**Sphingosine 14:1;O2**

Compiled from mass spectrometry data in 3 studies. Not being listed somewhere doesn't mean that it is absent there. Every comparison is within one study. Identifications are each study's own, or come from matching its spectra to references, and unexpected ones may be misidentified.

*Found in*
- head (Drosophila melanogaster) | 1 study
- cerebral cortex (Mus musculus) | 1 study

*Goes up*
- age 24 months vs birth, in feces of infants and young children: 2.3x (n=40)